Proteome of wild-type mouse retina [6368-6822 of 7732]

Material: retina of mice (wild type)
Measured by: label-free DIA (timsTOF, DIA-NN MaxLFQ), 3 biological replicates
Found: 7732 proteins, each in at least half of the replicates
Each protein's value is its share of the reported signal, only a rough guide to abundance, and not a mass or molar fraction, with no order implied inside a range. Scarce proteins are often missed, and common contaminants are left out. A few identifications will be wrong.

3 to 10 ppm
ATP-binding cassette sub-family G member 1 (Abcg1); ATP-binding cassette subfamily G member 4 (Abcg4); Acyl-CoA dehydrogenase family member 11 (Acad11); Actin-related protein 5 (Actr5); Activin receptor type-1B (Acvr1b); Adenosine deaminase (Ada); Adenylate cyclase type 1 (Adcy1); Actin filament-associated protein 1 (Afap1); Arf-GAP with GTPase, ANK repeat and PH domain-containing protein 2 (Agap2); Angiogenic factor with G patch and FHA domains 1 (Aggf1); Angiotensinogen (Agt); Apical junction component 1 homolog (Ajm1).
Aldehyde dehydrogenase X, mitochondrial (Aldh1b1); Mitochondrial 10-formyltetrahydrofolate dehydrogenase (Aldh1l2); Alpha-ketoglutarate-dependent dioxygenase alkB homolog 3 (Alkbh3); Activating molecule in BECN1-regulated autophagy protein 1 (Ambra1); Angiomotin-like protein 2 (Amotl2); Anaphase-promoting complex subunit 16 (Anapc16); Ankyrin repeat and IBR domain-containing protein 1 (Ankib1); Ankyrin repeat domain-containing protein 11 (Ankrd11); Anoctamin-10 (Ano10); Adenine nucleotide translocase lysine N-methyltransferase (Antkmt); Anthrax toxin receptor 2 (Antxr2); Arf-GAP with Rho-GAP domain, ANK repeat and PH domain-containing protein 1 (Arap1).
ADP-ribosylation factor-like protein 4C (Arl4c); Armadillo repeat-containing X-linked protein 2 (Armcx2); Actin-related protein 2/3 complex subunit 1B (Arpc1b); cAMP-regulated phosphoprotein 19 (Arpp19); Acid-sensing ion channel 1 (Asic1); Astrotactin-2 (Astn2); Phospholipid-transporting ATPase IF (Atp11b); Attractin-like protein 1 (Atrnl1); Ataxin-1-like (Atxn1l); Beta-1,4-glucuronyltransferase 1 (B4gat1); 2-oxoisovalerate dehydrogenase subunit beta, mitochondrial (Bckdhb); Transcription factor TFIIIB component B'' homolog (Bdp1).
Protein bicaudal D homolog 1 (Bicd1); BH3-interacting domain death agonist (Bid); Bridging integrator 3 (Bin3); Baculoviral IAP repeat-containing protein 2 (Birc2); Biogenesis of lysosome-related organelles complex 1 subunit 5 (Bloc1s5); Bridge-like lipid transfer protein family member 3B (Bltp3b); Basic helix-loop-helix ARNT-like protein 1 (Bmal1); Polycomb complex protein BMI-1 (Bmi1); Bone morphogenetic protein receptor type-1A (Bmpr1a); Bromodomain-containing protein 1 (Brd1); Complement C1q subcomponent subunit C (C1qc); C2 domain-containing protein 2 (C2cd2).
Carbonic anhydrase 1 (Ca1); F-actin-uncapping protein LRRC16A (Carmil1); Capping protein, Arp2/3 and myosin-I linker protein 3 (Carmil3); Coiled-coil domain-containing protein 134 (Ccdc134); Coiled-coil domain-containing protein 174 (Ccdc174); Coiled-coil domain-containing protein 181 (Ccdc181); Coiled-coil domain-containing protein 77 (Ccdc77); Cyclin-C (Ccnc); Platelet glycoprotein 4 (Cd36); Cadherin-5 (Cdh5); Cyclin-dependent kinase 5 activator 2 (Cdk5r2); CDK5 regulatory subunit-associated protein 2 (Cdk5rap2).
Cyclin-dependent kinase 7 (Cdk7); Cyclin-dependent kinase-like 5 (Cdkl5); Centrosomal protein of 164 kDa (Cep164); Centrosomal protein of 97 kDa (Cep97); Cilia- and flagella-associated protein 97 (Cfap97); Chromodomain-helicase-DNA-binding protein 1 (Chd1); Chromodomain-helicase-DNA-binding protein 2 (Chd2); Chromodomain-helicase-DNA-binding protein 6 (Chd6); Cysteine-rich hydrophobic domain-containing protein 2 (Chic2); Beta-chimaerin (Chn2); Muscarinic acetylcholine receptor M3 (Chrm3); Neuronal acetylcholine receptor subunit alpha-6 (Chrna6).
Neuronal acetylcholine receptor subunit beta-3 (Chrnb3); Carbohydrate sulfotransferase 2 (Chst2); Protein Churchill (Churc1); Tetranectin (Clec3b); Carboxymethylenebutenolidase homolog (Cmbl); Nuclear envelope phosphatase-regulatory subunit 1 (Cnep1r1); CCR4-NOT transcription complex subunit 4 (Cnot4); Contactin-6 (Cntn6); Procollagen galactosyltransferase 2 (Colgalt2); Cytoplasmic polyadenylation element-binding protein 4 (Cpeb4); Carboxypeptidase M (Cpm); Carnitine O-acetyltransferase (Crat).
Chondroitin sulfate N-acetylgalactosaminyltransferase 2 (Csgalnact2); C-X-C motif chemokine 16 (Cxcl16); Cystin-1 (Cys1); Diacylglycerol lipase-beta (Daglb); Death-associated protein-like 1 (Dapl1); Aromatic-L-amino-acid decarboxylase (Ddc); Probable ATP-dependent RNA helicase DDX20 (Ddx20); Probable ATP-dependent RNA helicase DDX49 (Ddx49); ATP-dependent RNA helicase DDX51 (Ddx51); Probable ATP-dependent RNA helicase DDX52 (Ddx52); ATP-dependent RNA helicase DDX55 (Ddx55); DEP domain-containing mTOR-interacting protein (Deptor).
Deoxyribose-phosphate aldolase (Dera); Diacylglycerol O-acyltransferase 1 (Dgat1); Diacylglycerol kinase beta (Dgkb); Cyclin-D-binding Myb-like transcription factor 1 (Dmtf1); DnaJ homolog subfamily C member 1 (Dnajc1); DnaJ homolog subfamily C member 21 (Dnajc21); Dedicator of cytokinesis protein 4 (Dock4); 2-(3-amino-3-carboxypropyl)histidine synthase subunit 2 (Dph2); Diphthine--ammonia ligase (Dph6); Cell adhesion molecule DSCAML1 (Dscaml1); Dual serine/threonine and tyrosine protein kinase (Dstyk); Dual specificity protein phosphatase 22 (Dusp22).
Dual specificity protein phosphatase 23 (Dusp23); Segment polarity protein dishevelled homolog DVL-1 (Dvl1); Segment polarity protein dishevelled homolog DVL-2 (Dvl2); Decapping and exoribonuclease protein (Dxo); Transcription factor E2F3 (E2f3); EF-hand domain-containing protein D1 (Efhd1); EP300-interacting inhibitor of differentiation 2 (Eid2); Engulfment and cell motility protein 1 (Elmo1); Very long chain fatty acid elongase 5 (Elovl5); Ecto-NOX disulfide-thiol exchanger 1 (Enox1); Histone acetyltransferase p300 (Ep300); Ephrin type-B receptor 3 (Ephb3).
Epidermal growth factor receptor kinase substrate 8-like protein 2 (Eps8l2); General transcription and DNA repair factor IIH helicase subunit XPD (Ercc2); Ecotropic viral integration site 5 protein (Evi5); Junctional adhesion molecule A (F11r); Prothrombin (F2); Acyl-CoA (8-3)-desaturase (Fads1); Protein FAM110B (Fam110b); Protein FAM161A (Fam161a); Protein FAM185A (Fam185a); Protein FAM53C (Fam53c); Protein FAM76A (Fam76a); Prolyl endopeptidase FAP (Fap).
F-box only protein 11 (Fbxo11); F-box only protein 28 (Fbxo28); F-box/WD repeat-containing protein 11 (Fbxw11); IgG receptor FcRn large subunit p51 (Fcgrt); FERRY endosomal RAB5 effector complex subunit 3 (Ferry3); Fasciculation and elongation protein zeta-2 (Fez2); Fibrinogen C domain-containing protein 1 (Fibcd1); Fibronectin type III domain-containing protein 10 (Fndc10); Forkhead box protein O1 (Foxo1); FERM domain-containing protein 8 (Frmd8); FERM and PDZ domain-containing protein 1 (Frmpd1); tRNA (cytidine(32)/guanosine(34)-2'-O)-methyltransferase (Ftsj1).
pre-rRNA 2'-O-ribose RNA methyltransferase FTSJ3 (Ftsj3); Tissue alpha-L-fucosidase (Fuca1); Gamma-aminobutyric acid receptor subunit rho-2 (Gabrr2); Galactose-3-O-sulfotransferase 3 (Gal3st3); Galactocerebrosidase (Galc); Growth arrest-specific protein 6 (Gas6); GATA zinc finger domain-containing protein 1 (Gatad1); Guanylate-binding protein 6 (Gbp6); Ganglioside-induced differentiation-associated protein 2 (Gdap2); Gamma-glutamyl hydrolase (Ggh); G patch domain-containing protein 2 (Gpatch2); Vasculin (Gpbp1).
Transmembrane glycoprotein NMB (Gpnmb); G-protein coupled receptor family C group 5 member B (Gprc5b); Probable glutathione peroxidase 8 (Gpx8); Glutamate receptor ionotropic, delta-2 (Grid2); Metabotropic glutamate receptor 8 (Grm8); General transcription factor IIH subunit 1 (Gtf2h1); General transcription factor 3C polypeptide 6 (Gtf3c6); GDH/6PGL endoplasmic bifunctional protein (H6pd); Host cell factor 2 (Hcfc2); Histone deacetylase 8 (Hdac8); E3 ubiquitin-protein ligase HECTD3 (Hectd3); Protein HEG homolog 1 (Heg1).
Helicase-like transcription factor (Hltf); Histidine-rich glycoprotein (Hrg); Serine protease HTRA1 (Htra1); Hyccin (Hycc1); Intraflagellar transport protein 140 homolog (Ift140); Intraflagellar transport protein 172 homolog (Ift172); U3 small nucleolar ribonucleoprotein protein IMP3 (Imp3); Inhibitor of carbonic anhydrase (Inhca); Insulinoma-associated protein 1 (Insm1); Integrator complex subunit 8 (Ints8); Inositol polyphosphate multikinase (Ipmk); IQ motif and SEC7 domain-containing protein 2 (Iqsec2).
Insulin receptor substrate 2 (Irs2); Immunoglobulin superfamily containing leucine-rich repeat protein (Islr); Integrin beta-1-binding protein 1 (Itgb1bp1); Inositol 1,4,5-trisphosphate-gated calcium channel ITPR1 (Itpr1); Inositol 1,4,5-trisphosphate-gated calcium channel ITPR2 (Itpr2); Tyrosine-protein kinase JAK1 (Jak1); Janus kinase and microtubule-interacting protein 3 (Jakmip3); Histone acetyltransferase KAT2B (Kat2b); Kelch repeat and BTB domain-containing protein 2 (Kbtbd2); Voltage-gated potassium channel subunit beta-1 (Kcnab1); Voltage-gated potassium channel KCNC2 (Kcnc2); Voltage-gated potassium channel KCNC3 (Kcnc3).
A-type potassium channel modulatory protein KCNIP1 (Kcnip1); BTB/POZ domain-containing adapter for CUL3-mediated RhoA degradation protein 3 (Kctd10); Kelch-like ECH-associated protein 1 (Keap1); Protein KHNYN (Khnyn); Kelch-like protein 9 (Klhl9); Leucine-rich repeat LGI family member 3 (Lgi3); Lipoyl synthase, mitochondrial (Lias); LIM domain kinase 2 (Limk2); Protein lin-54 homolog (Lin54); G-protein coupled receptor-associated protein LMBRD2 (Lmbrd2); LIM and cysteine-rich domains protein 1 (Lmcd1); Phosphatidate phosphatase LPIN2 (Lpin2).
Leucine-rich repeat and calponin homology domain-containing protein 1 (Lrch1); Leucine-rich repeat and fibronectin type III domain-containing protein 1 (Lrfn1); Low-density lipoprotein receptor-related protein 8 (Lrp8); Leucine-rich repeat-containing protein 1 (Lrrc1); Leucine-rich repeat-containing protein 24 (Lrrc24); Leucine-rich repeat-containing protein 41 (Lrrc41); Leucine-rich repeat neuronal protein 1 (Lrrn1); E3 ubiquitin-protein ligase listerin (Ltn1); Complex III assembly factor LYRM7 (Lyrm7); Lymphatic vessel endothelial hyaluronic acid receptor 1 (Lyve1); ADP-ribose glycohydrolase MACROD2 (Macrod2); E3 ubiquitin-protein transferase MAEA (Maea).
Mitogen-activated protein kinase kinase kinase kinase 5 (Map4k5); MAP kinase-activated protein kinase 2 (Mapkapk2); E3 ubiquitin-protein ligase MARCHF1 (Marchf1); Methionine--tRNA ligase, mitochondrial (Mars2); Methyl-CpG-binding domain protein 1 (Mbd1); Guanine nucleotide exchange factor DBS (Mcf2l); DNA replication licensing factor MCM4 (Mcm4); Microspherule protein 1 (Mcrs1); Mediator of RNA polymerase II transcription subunit 12 (Med12); Multiple epidermal growth factor-like domains protein 8 (Megf8); Meiosis-expressed gene 1 protein (Meig1); Protein-L-histidine N-pros-methyltransferase (Mettl9).
Major facilitator superfamily domain-containing protein 6 (Mfsd6); Alpha-1,6-mannosylglycoprotein 6-beta-N-acetylglucosaminyltransferase A (Mgat5); Protein AF1q (Mllt11); Motile sperm domain-containing protein 2 (Mospd2); MAGUK p55 subfamily member 7 (Mpp7); Melanoregulin (Mreg); Large ribosomal subunit protein uL15m (Mrpl15); Large ribosomal subunit protein uL22m (Mrpl22); Large ribosomal subunit protein uL3m (Mrpl3); Protein misato homolog 1 (Msto1); Translation initiation factor IF-3, mitochondrial (Mtif3); Phosphatidylinositol-3,5-bisphosphate 3-phosphatase MTMR6 (Mtmr6).
5-taurinomethyluridine-[tRNA] synthase subunit MTO1, mitochondrial (Mto1); Microsomal triglyceride transfer protein large subunit (Mttp); Musculoskeletal embryonic nuclear protein 1 (Mustn1); Myosin regulatory light chain 10 (Myl10); Unconventional myosin-Id (Myo1d); Unconventional myosin-VIIa (Myo7a); Unconventional myosin-IXa (Myo9a); NEDD4-binding protein 1 (N4bp1); H/ACA ribonucleoprotein complex non-core subunit NAF1 (Naf1); Arylamine N-acetyltransferase 2 (Nat2); Next to BRCA1 gene 1 protein (Nbr1); Necdin (Ndn).
Protein NDNF (Ndnf); NADH dehydrogenase [ubiquinone] 1 alpha subcomplex subunit 4-like 2 (Ndufa4l2); Protein NEDD1 (Nedd1); Merlin (Nf2); Nuclear factor 1 A-type (Nfia); Nuclear factor NF-kappa-B p105 subunit (Nfkb1); Ninein (Nin); NK-tumor recognition protein (Nktr); Nucleolar protein 11 (Nol11); Nitric oxide synthase 1 (Nos1); Carboxyl-terminal PDZ ligand of neuronal nitric oxide synthase protein (Nos1ap); Neurogenic locus notch homolog protein 1 (Notch1).
Neurogenic locus notch homolog protein 2 (Notch2); Nephrocystin-4 (Nphp4); Neuronal pentraxin receptor (Nptxr); Nuclear exosome regulator NRDE2 (Nrde2); BDNF/NT-3 growth factors receptor (Ntrk2); Mitochondrial coenzyme A diphosphatase NUDT8 (Nudt8); Nucleoredoxin-like protein 2 (Nxnl2); Ubiquitin thioesterase OTUB2 (Otub2); OTU domain-containing protein 7A (Otud7a); Ubiquitin thioesterase otulin (Otulin); Esterase OVCA2 (Ovca2); ATPase PAAT (Paat).
PAXIP1-associated glutamate-rich protein 1A (Pagr1a); Polyadenylate-binding protein-interacting protein 2B (Paip2b); Serine/threonine-protein kinase PAK 4 (Pak4); Pantothenate kinase 1 (Pank1); Peroxisomal N(1)-acetyl-spermine/spermidine oxidase (Paox); Protein PAT1 homolog 1 (Patl1); PAX-interacting protein 1 (Paxip1); Photoreceptor cilium actin regulator (Pcare); Protocadherin beta-6 (Pcdhb6); Polycomb group RING finger protein 1 (Pcgf1); Pecanex-like protein 3 (Pcnx3); [Pyruvate dehydrogenase [acetyl-transferring]]-phosphatase 1, mitochondrial (Pdp1).
Polyhomeotic-like protein 1 (Phc1); Phosphoethanolamine/phosphocholine phosphatase (Phospho1); Phosphatidylinositol 4,5-bisphosphate 3-kinase catalytic subunit alpha isoform (Pik3ca); Phospholipase D2 (Pld2); Plexin domain-containing protein 2 (Plxdc2); DNA polymerase kappa (Polk); DNA-directed RNA polymerase I subunit RPA34 (Polr1g); Proteasome maturation protein (Pomp); POU domain, class 6, transcription factor 1 (Pou6f1); Liprin-beta-1 (Ppfibp1); Periplakin (Ppl); Probable protein phosphatase 1N (Ppm1n).
Proline and serine-rich protein 1 (Proser1); Proline-rich transmembrane protein 3 (Prrt3); PH and SEC7 domain-containing protein 2 (Psd2); Proteasome subunit beta type-10 (Psmb10); Proteasome activator complex subunit 4 (Psme4); Phosphatidylserine synthase 1 (Ptdss1); Tyrosine-protein phosphatase non-receptor type 4 (Ptpn4); Receptor-type tyrosine-protein phosphatase epsilon (Ptpre); Receptor-type tyrosine-protein phosphatase-like N (Ptprn); Receptor-type tyrosine-protein phosphatase O (Ptpro); Pseudouridylate synthase 1 homolog (Pus1); PWWP domain-containing protein 2A (Pwwp2a).
PWWP domain-containing DNA repair factor 3A (Pwwp3a); Apoptosis-associated speck-like protein containing a CARD (Pycard); Protein C3orf33 homolog (Q8BN57); GEL complex subunit OPTI (Rab5if); Ras GTPase-activating protein 4 (Rasa4); RNA binding protein fox-1 homolog 3 (Rbfox3); Ribokinase (Rbks); Putative RNA-binding protein 15B (Rbm15b); Probable RNA-binding protein 19 (Rbm19); RNA-binding protein 24 (Rbm24); Retinol-binding protein 2 (Rbp2); RNA 3'-terminal phosphate cyclase-like protein (Rcl1).
Reversion-inducing cysteine-rich protein with Kazal motifs (Reck); ATP-dependent DNA helicase Q1 (Recql); Reticulophagy regulator 1 (Retreg1); Raftlin (Rftn1); Telomere-associated protein RIF1 (Rif1); Ribosomal oxygenase 2 (Riox2); Roundabout homolog 1 (Robo1); Ribose-5-phosphate isomerase (Rpia); Ribonuclease P protein subunit p25-like protein (Rpp25l); Ribosomal protein S6 kinase delta-1 (Rps6kc1); RRP12-like protein (Rrp12); Somatomedin-B and thrombospondin type-1 domain-containing protein (Sbspon).
Sodium channel regulatory subunit beta-3 (Scn3b); Serine dehydratase-like (Sdsl); Semaphorin-4G (Sema4g); Pigment epithelium-derived factor (Serpinf1); Plasma protease C1 inhibitor (Serping1); SEC14 domain and spectrin repeat-containing protein 1 (Sestd1); Seizure protein 6 (Sez6); SH3 and multiple ankyrin repeat domains protein 3 (Shank3); Protein shisa-2 homolog (Shisa2); Sedoheptulokinase (Shpk); Paired amphipathic helix protein Sin3b (Sin3b); NAD-dependent protein lipoamidase sirtuin-4, mitochondrial (Sirt4).
Sickle tail protein (Skt); Solute carrier family 15 member 4 (Slc15a4); Reduced folate transporter (Slc19a1); Sodium-dependent phosphate transporter 2 (Slc20a2); Mitochondrial thiamine pyrophosphate carrier (Slc25a19); Mitochondrial adenyl nucleotide antiporter SLC25A24 (Slc25a24); ADP/ATP translocase 4 (Slc25a31); Solute carrier family 25 member 32 (Slc25a32); Solute carrier family 35 member E1 (Slc35e1); Zinc transporter ZIP12 (Slc39a12); Sodium-dependent neutral amino acid transporter B(0)AT2 (Slc6a15); Solute carrier organic anion transporter family member 1A4 (Slco1a4).
Structural maintenance of chromosomes protein 6 (Smc6); Serine/threonine-protein kinase SMG1 (Smg1); Nonsense-mediated mRNA decay factor SMG8 (Smg8); Stannin (Snn); VPS10 domain-containing receptor SorCS3 (Sorcs3); Son of sevenless homolog 1 (Sos1); Transcription factor SOX-5 (Sox5); Protein spinster homolog 1 (Spns1); 28S rRNA (uridine-N(3))-methyltransferase (Spout1); Spectrin alpha chain, erythrocytic 1 (Spta1); Serum response factor-binding protein 1 (Srfbp1); Afadin- and alpha-actinin-binding protein (Ssx2ip).
Double-stranded RNA-binding protein Staufen homolog 2 (Stau2); Serine/threonine-protein kinase 3 (Stk3); STE20-related kinase adapter protein alpha (Strada); Syntaxin-18 (Stx18); SUN domain-containing ossification factor (Suco); Formylglycine-generating enzyme (Sumf1); Surfeit locus protein 1 (Surf1); TGF-beta-activated kinase 1 and MAP3K7-binding protein 3 (Tab3); TAF5-like RNA polymerase II p300/CBP-associated factor-associated factor 65 kDa subunit 5L (Taf5l); TBC1 domain family member 23 (Tbc1d23); Trichoplein keratin filament-binding protein (Tchp); Transcriptional enhancer factor TEF-1 (Tead1).
Teneurin-1 (Tenm1); AP-4 complex accessory subunit Tepsin (Tepsin); Testis-expressed protein 2 (Tex2); Transforming growth factor beta-1-induced transcript 1 protein (Tgfb1i1); Transforming growth factor-beta-induced protein ig-h3 (Tgfbi); tRNA (32-2'-O)-methyltransferase regulator THADA (Thada); 52 kDa repressor of the inhibitor of the protein kinase (Thap12); Mitochondrial import inner membrane translocase subunit Tim21 (Timm21); Transmembrane protein 115 (Tmem115); E3 ubiquitin-protein ligase TM129 (Tmem129); Transmembrane protein 132E (Tmem132e); Transmembrane protein 209 (Tmem209).
Transmembrane protein 214 (Tmem214); Membralin (Tmem259); Trimeric intracellular cation channel type B (Tmem38b); Tenascin (Tnc); Trinucleotide repeat-containing gene 6A protein (Tnrc6a); TOM1-like protein 1 (Tom1l1); Torsin-1B (Tor1b); Apoptosis-stimulating of p53 protein 2 (Tp53bp2); Two pore calcium channel protein 1 (Tpcn1); TRAF3-interacting protein 1 (Traf3ip1); E3 ubiquitin-protein ligase TRIM56 (Trim56); Activating signal cointegrator 1 (Trip4).
tRNA (guanine(10)-N(2))-methyltransferase TRMT11 (Trmt11); Tumor protein p53-inducible protein 11 (Trp53i11); Tetraspanin-15 (Tspan15); Thiosulfate sulfurtransferase/rhodanese-like domain-containing protein 3 (Tstd3); Tetratricopeptide repeat protein 21B (Ttc21b); Alpha-tocopherol transfer protein-like (Ttpal); Tubby-related protein 3 (Tulp3); E3 ubiquitin-protein ligase UBR1 (Ubr1); E3 ubiquitin-protein ligase UBR2 (Ubr2); UDP-glucose 6-dehydrogenase (Ugdh); Serine/threonine-protein kinase ULK1 (Ulk1); Protein unc-79 homolog (Unc79).
Ubiquitin-related modifier 1 (Urm1); Ubiquitin carboxyl-terminal hydrolase 32 (Usp32); U3 small nucleolar RNA-associated protein 18 homolog (Utp18); UV radiation resistance-associated protein (Uvrag); Valine--tRNA ligase, mitochondrial (Vars2); Guanine nucleotide exchange factor VAV3 (Vav3); Vacuolar protein sorting-associated protein 41 homolog (Vps41); V-set and transmembrane domain-containing protein 2B (Vstm2b); WD repeat-containing protein 19 (Wdr19); WD repeat-containing protein 55 (Wdr55); GATOR2 complex protein WDR59 (Wdr59); WD repeat-containing protein 76 (Wdr76).
WD repeat, SAM and U-box domain-containing protein 1 (Wdsub1); Winged helix repair factor 1 (Whr1); NEDD4-like E3 ubiquitin-protein ligase WWP1 (Wwp1); NEDD4-like E3 ubiquitin-protein ligase WWP2 (Wwp2); XK-related protein 7 (Xkr7); YEATS domain-containing protein 2 (Yeats2); 3'-5' RNA helicase YTHDC2 (Ythdc2); Zinc finger and BTB domain-containing protein 11 (Zbtb11); Zinc finger and BTB domain-containing protein 4 (Zbtb4); Zinc finger CCCH domain-containing protein 10 (Zc3h10); Palmitoyltransferase ZDHHC13 (Zdhhc13); Palmitoyltransferase ZDHHC6 (Zdhhc6).
Zinc finger E-box-binding homeobox 1 (Zeb1); Zinc finger homeobox protein 3 (Zfhx3); Zinc finger homeobox protein 4 (Zfhx4); Zinc finger protein ZFP2 (Zfp2); Zinc finger protein with KRAB and SCAN domains 3 (Zkscan3); Zinc finger matrin-type protein 5 (Zmat5); Zinc finger protein 185 (Znf185); Zinc finger protein 280C (Znf280c); Zinc finger protein 574 (Znf574); Zinc finger HIT domain-containing protein 2 (Znhit2); Box C/D snoRNA protein 1 (Znhit6).